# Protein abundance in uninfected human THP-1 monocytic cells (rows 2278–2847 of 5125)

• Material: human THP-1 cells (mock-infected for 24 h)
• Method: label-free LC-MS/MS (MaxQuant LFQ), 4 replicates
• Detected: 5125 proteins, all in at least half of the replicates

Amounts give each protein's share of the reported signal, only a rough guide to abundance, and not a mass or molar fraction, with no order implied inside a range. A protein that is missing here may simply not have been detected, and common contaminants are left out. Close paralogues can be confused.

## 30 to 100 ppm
Gene name	Description
AAMDC	Mth938 domain-containing protein
AARSD1	Alanyl-tRNA editing protein Aarsd1
ABHD16A	Phosphatidylserine lipase ABHD16A
ACOX3	Peroxisomal acyl-coenzyme A oxidase 3
ADAM10	Disintegrin and metalloproteinase domain-containing protein 10
ADGRE5	Adhesion G protein-coupled receptor E5
ADISSP	Adipose-secreted signaling protein
ADPRS	ADP-ribosylhydrolase ARH3
AGFG1	Arf-GAP domain and FG repeat-containing protein 1
AGO2	Protein argonaute-2
AGPAT5	1-acyl-sn-glycerol-3-phosphate acyltransferase epsilon
ALDH1B1	Aldehyde dehydrogenase X, mitochondrial
ALDH3A2	Aldehyde dehydrogenase family 3 member A2
ANLN	Anillin
ANO6	Anoctamin-6
AP3S1	AP-3 complex subunit sigma-1
ARHGEF7	Rho guanine nucleotide exchange factor 7
ARL6IP5	PRA1 family protein 3
ARPC1A	Actin-related protein 2/3 complex subunit 1A
ATP5IF1	ATPase inhibitor, mitochondrial
ATP6V0A1	V-type proton ATPase 116 kDa subunit a 1
BABAM1	BRISC and BRCA1-A complex member 1
BACC1	BPTF-associated chromatin complex component 1
BAX	Apoptosis regulator BAX
BCAT2	Branched-chain-amino-acid aminotransferase, mitochondrial
BIN2	Bridging integrator 2
BIRC6	Dual E2 ubiquitin-conjugating enzyme/E3 ubiquitin-protein ligase BIRC6
BMI1	Polycomb complex protein BMI-1
BRAT1	Integrator complex assembly factor BRAT1
BRD2	Bromodomain-containing protein 2
C8orf33	UPF0488 protein C8orf33
CASP3	Caspase-3
CASP4	Caspase-4
CCDC134	Coiled-coil domain-containing protein 134
CCDC93	Coiled-coil domain-containing protein 93
CDC73	Parafibromin
CDK5	Cyclin-dependent kinase 5
CDKN2C	Cyclin-dependent kinase 4 inhibitor C
CEP43	Centrosomal protein 43
CFAP20	Cilia- and flagella-associated protein 20
CHAF1B	Chromatin assembly factor 1 subunit B
CHD1L	Chromodomain-helicase-DNA-binding protein 1-like
CHID1	Chitinase domain-containing protein 1
CHMP2A	Charged multivesicular body protein 2a
CISD1	CDGSH iron-sulfur domain-containing protein 1
CLCC1	Chloride channel CLIC-like protein 1
CNOT2	CCR4-NOT transcription complex subunit 2
CNOT3	CCR4-NOT transcription complex subunit 3
CNOT7	CCR4-NOT transcription complex subunit 7
COA3	Cytochrome c oxidase assembly factor 3 homolog, mitochondrial
COMMD10	COMM domain-containing protein 10
COPG2	Coatomer subunit gamma-2
CPNE8	Copine-8
CREB1/CREM	Cyclic AMP-responsive element-binding protein 1
CRK	Adapter molecule crk
CST3	Cystatin-C
CSTF2T	Cleavage stimulation factor subunit 2 tau variant
CTNNA1	Catenin alpha-1
CTR9	RNA polymerase-associated protein CTR9 homolog
CUTA	Protein CutA
CWC22	Pre-mRNA-splicing factor CWC22 homolog
CYB5A	Cytochrome b5
CYBA	Cytochrome b-245 light chain
DAP	Death-associated protein 1
DCAF13	DDB1- and CUL4-associated factor 13
DCAF7	DDB1- and CUL4-associated factor 7
DCAF8	DDB1- and CUL4-associated factor 8
DCTN4	Dynactin subunit 4
DDX10	Probable ATP-dependent RNA helicase DDX10
DDX3Y	ATP-dependent RNA helicase DDX3Y
DENND4A	C-myc promoter-binding protein
DFFA	DNA fragmentation factor subunit alpha
DHODH	Dihydroorotate dehydrogenase (quinone), mitochondrial
DHPS	Deoxyhypusine synthase
DHRS9	Dehydrogenase/reductase SDR family member 9
DIMT1	Dimethyladenosine transferase
DLGAP5	Disks large-associated protein 5
DNM1	Dynamin-1
DOCK10	Dedicator of cytokinesis protein 10
DOCK11	Dedicator of cytokinesis protein 11
EED	Polycomb protein EED
EHMT1	Histone-lysine N-methyltransferase EHMT1
EIF4E2	Eukaryotic translation initiation factor 4E type 2
EIF4EBP2	Eukaryotic translation initiation factor 4E-binding protein 2
ENOPH1	Enolase-phosphatase E1
EP400	E1A-binding protein p400
ERI3	ERI1 exoribonuclease 3
ETFDH	Electron transfer flavoprotein-ubiquinone oxidoreductase, mitochondrial
ETHE1	Persulfide dioxygenase ETHE1, mitochondrial
EXOC4	Exocyst complex component 4
EXOSC6	Exosome complex component MTR3
FAM114A2	Protein FAM114A2
FAM98A	Protein FAM98A
FAR1	Fatty acyl-CoA reductase 1
FCER1G	High affinity immunoglobulin epsilon receptor subunit gamma
FHOD1	FH1/FH2 domain-containing protein 1
FKBP15	FK506-binding protein 15
FLI1	Friend leukemia integration 1 transcription factor
FLOT2	Flotillin-2
FOCAD	Focadhesin
FXR2	RNA-binding protein FXR2
GABPA	GA-binding protein alpha chain
GALM	Galactose mutarotase
GAMT	Guanidinoacetate N-methyltransferase
GDI1	Rab GDP dissociation inhibitor alpha
GEMIN4	Gem-associated protein 4
GLRX5	Glutaredoxin-related protein 5, mitochondrial
GM2A	Ganglioside GM2 activator
GMFB	Glia maturation factor beta
GNAQ/GNA11	Guanine nucleotide-binding protein G(q) subunit alpha
GNAS	Guanine nucleotide-binding protein G(s) subunit alpha isoforms short
GNS	N-acetylglucosamine-6-sulfatase
GOPC	Golgi-associated PDZ and coiled-coil motif-containing protein
GTF2F2	General transcription factor IIF subunit 2
GTF3C5	General transcription factor 3C polypeptide 5
GTPBP10	GTP-binding protein 10
GUSB	Beta-glucuronidase
GYG1	Glycogenin-1
HCCS	Holocytochrome c-type synthase
HERC4	Probable E3 ubiquitin-protein ligase HERC4
HEXA	Beta-hexosaminidase subunit alpha
HIBCH	3-hydroxyisobutyryl-CoA hydrolase, mitochondrial
HINT2	Adenosine 5'-monophosphoramidase HINT2
HMGCL	Hydroxymethylglutaryl-CoA lyase, mitochondrial
HNRNPLL	Heterogeneous nuclear ribonucleoprotein L-like
HSPA2	Heat shock-related 70 kDa protein 2
HYPK	Huntingtin-interacting protein K
IGF2BP1	Insulin-like growth factor 2 mRNA-binding protein 1
IKBIP	Inhibitor of nuclear factor kappa-B kinase-interacting protein
IKBKG	NF-kappa-B essential modulator
INTS3	Integrator complex subunit 3
ITGAL	Integrin alpha-L
KGD4	Alpha-ketoglutarate dehydrogenase component 4
KIF15	Kinesin-like protein KIF15
KPNA1	Importin subunit alpha-5
KRI1	Protein KRI1 homolog
LAIR1	Leukocyte-associated immunoglobulin-like receptor 1
LAMTOR2	Ragulator complex protein LAMTOR2
LARP4B	La-related protein 4B
LAT2	Linker for activation of T-cells family member 2
LEMD2	LEM domain-containing protein 2
LIG3	DNA ligase 3
LPP	Lipoma-preferred partner
LSG1	Large subunit GTPase 1 homolog
LSM1	U6 snRNA-associated Sm-like protein LSm1
LSM14A	Protein LSM14 homolog A
LSS	Lanosterol synthase
LUZP1	Leucine zipper protein 1
LYPLAL1	Lysophospholipase-like protein 1
LYRM7	Complex III assembly factor LYRM7
LZIC	Protein LZIC
MAD1L1	Mitotic spindle assembly checkpoint protein MAD1
MAPKAPK3	MAP kinase-activated protein kinase 3
MAZ	Myc-associated zinc finger protein
MCEMP1	Mast cell-expressed membrane protein 1
MCFD2	Multiple coagulation factor deficiency protein 2
ME1	NADP-dependent malic enzyme
METTL3	N(6)-adenosine-methyltransferase catalytic subunit METTL3
MFAP1	Microfibrillar-associated protein 1
MGAT1	Alpha-1,3-mannosyl-glycoprotein 2-beta-N-acetylglucosaminyltransferase
MGST1	Microsomal glutathione S-transferase 1
MIA3	Transport and Golgi organization protein 1 homolog
MMAB	Corrinoid adenosyltransferase MMAB
MMUT	Methylmalonyl-CoA mutase, mitochondrial
MON2	Protein MON2 homolog
MORF4L1	Mortality factor 4-like protein 1
MPST	3-mercaptopyruvate sulfurtransferase
MRPL10	Large ribosomal subunit protein uL10m
MRPL18	Large ribosomal subunit protein uL18m
MRPL19	Large ribosomal subunit protein bL19m
MRPL22	Large ribosomal subunit protein uL22m
MRPL24	Large ribosomal subunit protein uL24m
MRPL27	Large ribosomal subunit protein bL27m
MRPL28	Large ribosomal subunit protein bL28m
MRPL38	Large ribosomal subunit protein mL38
MRPL45	Large ribosomal subunit protein mL45
MRPL47	Large ribosomal subunit protein uL29m
MRPS18A	Large ribosomal subunit protein mL66
MRPS18B	Small ribosomal subunit protein mS40
MRPS34	Small ribosomal subunit protein mS34
MRPS35	Small ribosomal subunit protein mS35
MRPS9	Small ribosomal subunit protein uS9m
MRRF	Ribosome-recycling factor, mitochondrial
MSRA	Mitochondrial peptide methionine sulfoxide reductase
MSTO1	Protein misato homolog 1
MTA1	Metastasis-associated protein MTA1
MTX1	Metaxin-1
MYH14	Myosin-14
MYO6	Unconventional myosin-VI
NAGK	N-acetyl-D-glucosamine kinase
NBN	Nibrin
NCAM2	Neural cell adhesion molecule 2
NCOA5	Nuclear receptor coactivator 5
NDC80	Kinetochore protein NDC80 homolog
NDUFA7	NADH dehydrogenase [ubiquinone] 1 alpha subcomplex subunit 7
NDUFB11	NADH dehydrogenase [ubiquinone] 1 beta subcomplex subunit 11, mitochondrial
NDUFB4	NADH dehydrogenase [ubiquinone] 1 beta subcomplex subunit 4
NDUFS4	NADH dehydrogenase [ubiquinone] iron-sulfur protein 4, mitochondrial
NDUFS6	NADH dehydrogenase [ubiquinone] iron-sulfur protein 6, mitochondrial
NENF	Neudesin
NF2	Merlin
NIF3L1	NIF3-like protein 1
NOC3L	Nucleolar complex protein 3 homolog
NOL9	Polynucleotide 5'-hydroxyl-kinase NOL9
NOP10	H/ACA ribonucleoprotein complex subunit 3
NOP14	Nucleolar protein 14
NR3C1	Glucocorticoid receptor
NRBP1	Nuclear receptor-binding protein
NSDHL	Sterol-4-alpha-carboxylate 3-dehydrogenase, decarboxylating
NT5C2	Cytosolic purine 5'-nucleotidase
NUCB1	Nucleobindin-1
NUDT2	Bis(5'-nucleosyl)-tetraphosphatase [asymmetrical]
NUP188	Nucleoporin NUP188
NUP35	Nucleoporin NUP35
PAF1	RNA polymerase II-associated factor 1 homolog
PAXX	Protein PAXX
PCLAF	PCNA-associated factor
PCYOX1L	Prenylcysteine oxidase 1-like
PDE12	2',5'-phosphodiesterase 12
PDLIM2	PDZ and LIM domain protein 2
PEX19	Peroxisomal biogenesis factor 19
PFKM	ATP-dependent 6-phosphofructokinase, muscle type
PHF6	PHD finger protein 6
PIK3R4	Phosphoinositide 3-kinase regulatory subunit 4
PITPNA	Phosphatidylinositol transfer protein alpha isoform
PLCB3	1-phosphatidylinositol 4,5-bisphosphate phosphodiesterase beta-3
PLK1	Serine/threonine-protein kinase PLK1
PLS3	Plastin-3
POLE3	DNA polymerase epsilon subunit 3
POLR2J/POLR2J3/POLR2J2	DNA-directed RNA polymerase II subunit RPB11-a
PPAN	Suppressor of SWI4 1 homolog
PPIL3	Peptidyl-prolyl cis-trans isomerase-like 3
PPIL4	Peptidyl-prolyl cis-trans isomerase-like 4
PPM1F	Protein phosphatase 1F
PPP1R14B	Protein phosphatase 1 regulatory subunit 14B
PQBP1	Polyglutamine-binding protein 1
PRCC	Proline-rich protein PRCC
PRKAA1	5'-AMP-activated protein kinase catalytic subunit alpha-1
PSME3IP1	PSME3-interacting protein
PSPH	Phosphoserine phosphatase
PTRH2	Peptidyl-tRNA hydrolase 2, mitochondrial
PYCR3	Pyrroline-5-carboxylate reductase 3
RAB11FIP1	Rab11 family-interacting protein 1
RABGAP1L	Rab GTPase-activating protein 1-like
RABGGTA	Geranylgeranyl transferase type-2 subunit alpha
RAP1A	Ras-related protein Rap-1A
RBM10	RNA-binding protein 10
RBM17	Splicing factor 45
RBM34	RNA-binding protein 34
RFC1	Replication factor C subunit 1
RGS10	Regulator of G-protein signaling 10
RHEB	GTP-binding protein Rheb
RHOT2	Mitochondrial Rho GTPase 2
RIOK2	Serine/threonine-protein kinase RIO2
RNF213	E3 ubiquitin-protein ligase RNF213
ROMO1	Reactive oxygen species modulator 1
RRP15	RRP15-like protein
RRP7A	Ribosomal RNA-processing protein 7 homolog A
RRP8	Ribosomal RNA-processing protein 8
RRP9	U3 small nucleolar RNA-interacting protein 2
RTF2	Replication termination factor 2
RUNX2	Runt-related transcription factor 2
S100A10	Protein S100-A10
SARS2	Serine--tRNA ligase, mitochondrial
SBNO1	Protein strawberry notch homolog 1
SCAF8	SR-related and CTD-associated factor 8
SCO1	Protein SCO1 homolog, mitochondrial
SEC62	Translocation protein SEC62
SEL1L	Protein sel-1 homolog 1
SEPTIN8	Septin-8
SETD3	Actin-histidine N-methyltransferase
SH3GL1	Endophilin-A2
SH3GLB1	Endophilin-B1
SHC1	SHC-transforming protein 1
SHMT1	Serine hydroxymethyltransferase, cytosolic
SHOC2	Leucine-rich repeat protein SHOC-2
SIPA1	Signal-induced proliferation-associated protein 1
SLC25A19	Mitochondrial thiamine pyrophosphate carrier
SLC38A2	Sodium-coupled neutral amino acid symporter 2
SLC4A1AP	Kanadaptin
SMAD5/SMAD1	Mothers against decapentaplegic homolog 5
SMAP	Small acidic protein
SMS	Spermine synthase
SMYD3	Histone-lysine N-methyltransferase SMYD3
SNRPE	Small nuclear ribonucleoprotein E
SNX12	Sorting nexin-12
SNX9	Sorting nexin-9
SPTLC1	Serine palmitoyltransferase 1
SRA1	Steroid receptor RNA activator 1
STAU1	Double-stranded RNA-binding protein Staufen homolog 1
STT3B	Dolichyl-diphosphooligosaccharide--protein glycosyltransferase subunit STT3B
STX7	Syntaxin-7
SUGP2	SURP and G-patch domain-containing protein 2
SYNE1	Nesprin-1
TACO1	Translational activator of cytochrome c oxidase 1
THOC5	THO complex subunit 5
THOC6	THO complex subunit 6
TIMM8B	Mitochondrial import inner membrane translocase subunit Tim8 B
TM9SF3	Transmembrane 9 superfamily member 3
TMED5	Transmembrane emp24 domain-containing protein 5
TOR1AIP2	Torsin-1A-interacting protein 2
TP53RK	EKC/KEOPS complex subunit TP53RK
TRIM21	E3 ubiquitin-protein ligase TRIM21
TRIM56	E3 ubiquitin-protein ligase TRIM56
TRIT1	tRNA dimethylallyltransferase
TRMT1L	tRNA (guanine(27)-N(2))-dimethyltransferase
TWF1	Twinfilin-1
TXNRD2	Thioredoxin reductase 2, mitochondrial
UBE2O	(E3-independent) E2 ubiquitin-conjugating enzyme
UBE2Q1	Ubiquitin-conjugating enzyme E2 Q1
UBE2Z	Ubiquitin-conjugating enzyme E2 Z
UBE3C	Ubiquitin-protein ligase E3C
UBXN7	UBX domain-containing protein 7
UGDH	UDP-glucose 6-dehydrogenase
UPF2	Regulator of nonsense transcripts 2
USP19	Ubiquitin carboxyl-terminal hydrolase 19
USP48	Ubiquitin carboxyl-terminal hydrolase 48
UTP18	U3 small nucleolar RNA-associated protein 18 homolog
UTP20	Small subunit processome component 20 homolog
UTP4	U3 small nucleolar RNA-associated protein 4 homolog
VAMP7	Vesicle-associated membrane protein 7
VPS25	Vacuolar protein-sorting-associated protein 25
VPS28	Vacuolar protein sorting-associated protein 28 homolog
VPS35L	VPS35 endosomal protein-sorting factor-like
VPS4A	Vacuolar protein sorting-associated protein 4A
VPS52	Vacuolar protein sorting-associated protein 52 homolog
WASHC2A/WASHC2C	WASH complex subunit 2A
WASHC5	WASH complex subunit 5
WDFY4	WD repeat- and FYVE domain-containing protein 4
WDR26	WD repeat-containing protein 26
WDR74	WD repeat-containing protein 74
WDR75	WD repeat-containing protein 75
WRN	Bifunctional 3'-5' exonuclease/ATP-dependent helicase WRN
XPO4	Exportin-4
YARS2	Tyrosine--tRNA ligase, mitochondrial
ZC3HC1	Zinc finger C3HC-type protein 1
ZNF148	Zinc finger protein 148
ZNF326	DBIRD complex subunit ZNF326
ZNF512	Zinc finger protein 512
ZNFX1	NFX1-type zinc finger-containing protein 1
ZNG1A/ZNG1C/ZNG1B/…	Zinc-regulated GTPase metalloprotein activator 1A

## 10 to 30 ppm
Gene	Protein name
ABCB10	ATP-binding cassette sub-family B member 10, mitochondrial
ABCF3	ATP-binding cassette sub-family F member 3
ABHD12	Lysophosphatidylserine lipase ABHD12
ACOT13	Acyl-coenzyme A thioesterase 13
AGL	Glycogen debranching enzyme
AKAP8L	A-kinase anchor protein 8-like
ANAPC1	Anaphase-promoting complex subunit 1
ARAF	Serine/threonine-protein kinase A-Raf
ARGLU1	Arginine and glutamate-rich protein 1
ARIH1	E3 ubiquitin-protein ligase ARIH1
ARL1	ADP-ribosylation factor-like protein 1
ARMT1	Damage-control phosphatase ARMT1
ATXN2	Ataxin-2
AUP1	Lipid droplet-regulating VLDL assembly factor AUP1
AURKB	Aurora kinase B
BPNT2	Golgi-resident adenosine 3',5'-bisphosphate 3'-phosphatase
BST1	ADP-ribosyl cyclase/cyclic ADP-ribose hydrolase 2
C5orf22	UPF0489 protein C5orf22
CAMK1	Calcium/calmodulin-dependent protein kinase type 1
CBX1	Chromobox protein homolog 1
CCDC86	Coiled-coil domain-containing protein 86
CCNB1	G2/mitotic-specific cyclin-B1
CD63	CD63 antigen
CD74	HLA class II histocompatibility antigen gamma chain
CEPT1	Choline/ethanolaminephosphotransferase 1
CHAF1A	Chromatin assembly factor 1 subunit A
CHD1	Chromodomain-helicase-DNA-binding protein 1
CHMP7	Charged multivesicular body protein 7
CIAO1	Probable cytosolic iron-sulfur protein assembly protein CIAO1
CIT	Citron Rho-interacting kinase
CKAP4	Cytoskeleton-associated protein 4
CMTR1	Cap-specific mRNA (nucleoside-2'-O-)-methyltransferase 1
COA6	Cytochrome c oxidase assembly factor 6 homolog
COPS7A	COP9 signalosome complex subunit 7a
COPS8	COP9 signalosome complex subunit 8
CPSF4	Cleavage and polyadenylation specificity factor subunit 4
CRIP2	Cysteine-rich protein 2
CTBP2	C-terminal-binding protein 2
DAXX	Death domain-associated protein 6
DBT	Lipoamide acyltransferase component of branched-chain alpha-keto acid dehydrogenase complex, mitochondrial
DCTD	Deoxycytidylate deaminase
DCUN1D5	DCN1-like protein 5
DDI2	Protein DDI1 homolog 2
DECR2	Peroxisomal 2,4-dienoyl-CoA reductase [(3E)-enoyl-CoA-producing]
DENR	Density-regulated protein
DERPC	Decreased expression in renal and prostate cancer protein
DHX8	ATP-dependent RNA helicase DHX8
DNAAF10	Dynein axonemal assembly factor 10
DNAAF5	Dynein axonemal assembly factor 5
DNAJC2	DnaJ homolog subfamily C member 2
DPP9	Dipeptidyl peptidase 9
DYNLT1	Dynein light chain Tctex-type 1
EDC3	Enhancer of mRNA-decapping protein 3
EIPR1	EARP and GARP complex-interacting protein 1
ELP2	Elongator complex protein 2
ELP3	Elongator complex protein 3
EMB	Embigin
EMC2	ER membrane protein complex subunit 2
EML4	Echinoderm microtubule-associated protein-like 4
EP300	Histone acetyltransferase p300
EXOC7	Exocyst complex component 7
EXOSC4	Exosome complex component RRP41
EXOSC5	Exosome complex component RRP46
FADD	FAS-associated death domain protein
FBXO22	F-box only protein 22
FECH	Ferrochelatase, mitochondrial
FES	Tyrosine-protein kinase Fes/Fps
FNBP1	Formin-binding protein 1
GABARAP/GABARAPL1	Gamma-aminobutyric acid receptor-associated protein
GBA1	Lysosomal acid glucosylceramidase
GCDH	Glutaryl-CoA dehydrogenase, mitochondrial
GIT1	ARF GTPase-activating protein GIT1
GLA	Alpha-galactosidase A
GLRX	Glutaredoxin-1
GNB4	Guanine nucleotide-binding protein subunit beta-4
GNL3L	Guanine nucleotide-binding protein-like 3-like protein
GNPAT	Dihydroxyacetone phosphate acyltransferase
GOT1	Aspartate aminotransferase, cytoplasmic
GSK3A	Glycogen synthase kinase-3 alpha
GTF2E1	General transcription factor IIE subunit 1
HAX1	HCLS1-associated protein X-1
HDHD2	Haloacid dehalogenase-like hydrolase domain-containing protein 2
HIBADH	3-hydroxyisobutyrate dehydrogenase, mitochondrial
HK1	Hexokinase-1
HMGN5	High mobility group nucleosome-binding domain-containing protein 5
HMMR	Hyaluronan mediated motility receptor
HPF1	Histone PARylation factor 1
HTATIP2	Protein HTATIP2
IFI16	Gamma-interferon-inducible protein 16
IKZF1	DNA-binding protein Ikaros
INCENP	Inner centromere protein
INTS1	Integrator complex subunit 1
INTS9	Integrator complex subunit 9
ISOC2	Isochorismatase domain-containing protein 2
ISY1	Pre-mRNA-splicing factor ISY1 homolog
ITCH	E3 ubiquitin-protein ligase Itchy homolog
ITGB5	Integrin beta-5
ITPRID2	Protein ITPRID2
KBTBD11	Kelch repeat and BTB domain-containing protein 11
KDM2A	Lysine-specific demethylase 2A
KEAP1	Kelch-like ECH-associated protein 1
KIAA2013	Uncharacterized protein KIAA2013
LARS2	Leucine--tRNA ligase, mitochondrial
LAS1L	Ribosomal biogenesis protein LAS1L
LLPH	Protein LLP homolog
LPCAT2	Lysophosphatidylcholine acyltransferase 2
LRRC40	Leucine-rich repeat-containing protein 40
LSM5	U6 snRNA-associated Sm-like protein LSm5
MAD2L1	Mitotic spindle assembly checkpoint protein MAD2A
MAP1S	Microtubule-associated protein 1S
MAPRE2	Microtubule-associated protein RP/EB family member 2
MFN2	Mitofusin-2
MGMT	Methylated-DNA--protein-cysteine methyltransferase
MRPL2	Large ribosomal subunit protein uL2m
MRPL23	Large ribosomal subunit protein uL23m
MRPL9	Large ribosomal subunit protein bL9m
MRPS25	Small ribosomal subunit protein mS25
MYG1	MYG1 exonuclease
MYO1E	Unconventional myosin-Ie
NAPG	Gamma-soluble NSF attachment protein
NCBP3	Nuclear cap-binding protein subunit 3
NDUFAF2	NADH dehydrogenase [ubiquinone] 1 alpha subcomplex assembly factor 2
NDUFAF4	NADH dehydrogenase [ubiquinone] 1 alpha subcomplex assembly factor 4
NDUFB1	NADH dehydrogenase [ubiquinone] 1 beta subcomplex subunit 1
NDUFB3	NADH dehydrogenase [ubiquinone] 1 beta subcomplex subunit 3
NDUFB7	NADH dehydrogenase [ubiquinone] 1 beta subcomplex subunit 7
NDUFS7	NADH dehydrogenase [ubiquinone] iron-sulfur protein 7, mitochondrial
NEK7	Serine/threonine-protein kinase Nek7
NELFCD	Negative elongation factor C/D
NELFE	Negative elongation factor E
NFU1	NFU1 iron-sulfur cluster scaffold homolog, mitochondrial
NGDN	Neuroguidin
NIPSNAP1	Protein NipSnap homolog 1
NOP16	Nucleolar protein 16
NOP53	Ribosome biogenesis protein NOP53
NPM3	Nucleoplasmin-3
NSA2	Ribosome biogenesis protein NSA2 homolog
NUB1	NEDD8 ultimate buster 1
NUF2	Kinetochore protein Nuf2
NVL	Nuclear valosin-containing protein-like
OTUD4	OTU domain-containing protein 4
PCCB	Propionyl-CoA carboxylase beta chain, mitochondrial
PI4KB	Phosphatidylinositol 4-kinase beta
PICALM	Phosphatidylinositol-binding clathrin assembly protein
PITHD1	PITH domain-containing protein 1
PLD3	5'-3' exonuclease PLD3
POLR2G	DNA-directed RNA polymerase II subunit RPB7
POTEKP	Putative beta-actin-like protein 3
POU2F1/POU2F2/POU2F3	POU domain, class 2, transcription factor 1
PPFIA1	Liprin-alpha-1
PPM1B	Protein phosphatase 1B
PPP4C	Serine/threonine-protein phosphatase 4 catalytic subunit
PREX1	Phosphatidylinositol 3,4,5-trisphosphate-dependent Rac exchanger 1 protein
PRKAG1	5'-AMP-activated protein kinase subunit gamma-1
PSME4	Proteasome activator complex subunit 4
PTGR1	Prostaglandin reductase 1
PTPN23	Tyrosine-protein phosphatase non-receptor type 23
PUS7	Pseudouridylate synthase 7 homolog
Q6ZSR9	Uncharacterized protein FLJ45252
RAB32	Ras-related protein Rab-32
RACGAP1	Rac GTPase-activating protein 1
RAP2C	Ras-related protein Rap-2c
RCL1	RNA 3'-terminal phosphate cyclase-like protein
REPS1	RalBP1-associated Eps domain-containing protein 1
RIDA	2-iminobutanoate/2-iminopropanoate deaminase
RNF114	E3 ubiquitin-protein ligase RNF114
RNGTT	mRNA-capping enzyme
ROCK1	Rho-associated protein kinase 1
SAAL1	Protein SAAL1
SCAMP1	Secretory carrier-associated membrane protein 1
SCLY	Selenocysteine lyase
SCO2	Protein SCO2 homolog, mitochondrial
SH3GLB2	Endophilin-B2
SLC27A2	Long-chain fatty acid transport protein 2
SLC2A5	Solute carrier family 2, facilitated glucose transporter member 5
SLU7	Pre-mRNA-splicing factor SLU7
SMAD2/SMAD3	Mothers against decapentaplegic homolog 2
SPAG5	Sperm-associated antigen 5
SPAG7	Sperm-associated antigen 7
SPCS3	Signal peptidase complex subunit 3
SRCAP	Helicase SRCAP
SSU72	RNA polymerase II subunit A C-terminal domain phosphatase SSU72
STX12	Syntaxin-12
STX8	Syntaxin-8
SYNE3	Nesprin-3
TAP2	Antigen peptide transporter 2
TASOR	Protein TASOR
TBC1D9B	TBC1 domain family member 9B
TCF25	Ribosome quality control complex subunit TCF25
TEX10	Testis-expressed protein 10
THBD	Thrombomodulin
THOC7	THO complex subunit 7
TIMMDC1	Complex I assembly factor TIMMDC1, mitochondrial
TMA16	Translation machinery-associated protein 16
TMED2	Transmembrane emp24 domain-containing protein 2
TMED4	Transmembrane emp24 domain-containing protein 4
TMEM70	Transmembrane protein 70, mitochondrial
TOMM6	Mitochondrial import receptor subunit TOM6 homolog
TONSL	Tonsoku-like protein
TP53BP1	TP53-binding protein 1
TRAPPC11	Trafficking protein particle complex subunit 11
TRIM24	Transcription intermediary factor 1-alpha
TRMT1	tRNA (guanine(26)-N(2))-dimethyltransferase
TRMT5	tRNA (guanine(37)-N(1))-methyltransferase
TTC4	Tetratricopeptide repeat protein 4
TTF2	Transcription termination factor 2
TXN2	Thioredoxin, mitochondrial
UAP1	UDP-N-acetylhexosamine pyrophosphorylase
UBE2C	Ubiquitin-conjugating enzyme E2 C
UBE3A	Ubiquitin-protein ligase E3A
UBE4A	Ubiquitin conjugation factor E4 A
UBE4B	Ubiquitin conjugation factor E4 B
UBQLN2	Ubiquilin-2
UHRF2	E3 ubiquitin-protein ligase UHRF2
UTP11	Probable U3 small nucleolar RNA-associated protein 11
UTP23	rRNA-processing protein UTP23 homolog
UTP3	Something about silencing protein 10
VAMP3/VAMP2	Vesicle-associated membrane protein 3
VIRMA	Protein virilizer homolog
VPS11	Vacuolar protein sorting-associated protein 11 homolog
VPS8	Vacuolar protein sorting-associated protein 8 homolog
WAC	WW domain-containing adapter protein with coiled-coil
WBP2	WW domain-binding protein 2
WIZ	Protein Wiz
YBX3	Y-box-binding protein 3
YME1L1	ATP-dependent zinc metalloprotease YME1L1
YTHDC1	YTH domain-containing protein 1
ZC3HAV1L	Zinc finger CCCH-type antiviral protein 1-like
ZNF622	Cytoplasmic 60S subunit biogenesis factor ZNF622